# Glycine max A0A0R0HDX9 (Isopropylmalate dehydrogenase-like domain-containing protein)

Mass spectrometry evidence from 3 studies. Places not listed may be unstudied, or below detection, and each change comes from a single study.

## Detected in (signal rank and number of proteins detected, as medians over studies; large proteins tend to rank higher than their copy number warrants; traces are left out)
* leaf [#630 of 7200 (1 study)]
* alternative protein food [#1000 of 4300 (1 study)]
* seed [#990 of 3500 (1 study)]